== PF3D7_1115600 – Peptidyl-prolyl cis-trans isomerase, Plasmodium falciparum ==

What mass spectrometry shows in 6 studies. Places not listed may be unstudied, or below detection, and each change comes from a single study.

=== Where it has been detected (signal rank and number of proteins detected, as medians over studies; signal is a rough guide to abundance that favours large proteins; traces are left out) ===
asexual blood stage (Plasmodium falciparum with Homo sapiens); #120 of 5900 (1 study)
stage V gametocytes; #73 of 2300 (1 study)
cultured cells (Plasmodium falciparum with Homo sapiens); #94 of 2500 (1 study)
cultured cells; #170 of 3800 (2 studies, 150 to 200)
gametocytes; #250 of 4300 (1 study)

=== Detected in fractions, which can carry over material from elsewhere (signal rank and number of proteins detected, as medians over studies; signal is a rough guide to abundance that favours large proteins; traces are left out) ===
gametocytes, 45-60% sucrose fraction; #25 of 1700 (1 study)
gametocytes, 35-45% sucrose fraction; #32 of 1700 (1 study)
gametocytes, 25-35% sucrose fraction; #86 of 1600 (1 study)